## 5575718 (V-type proton ATPase subunit E), Aedes aegypti

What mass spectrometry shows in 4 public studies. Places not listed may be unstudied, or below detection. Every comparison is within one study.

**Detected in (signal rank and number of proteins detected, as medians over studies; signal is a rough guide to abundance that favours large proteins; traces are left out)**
- midgut [rank 83 of 2900 (1 study)]
- larva [rank 47 of 860 (1 study)]
- adult female [rank 57 of 450 (1 study)]
- testis (Aedes aegypti with Wolbachia pipientis) [rank 460 of 2400 (1 study)]
- embryo (Aedes aegypti with Wolbachia pipientis) [rank 360 of 1000 (1 study)]
- Aag-2 cells [rank 500 of 1400 (1 study)]
- Aag-2 cells (Aedes aegypti with Chikungunya virus) [rank 520 of 1300 (1 study)]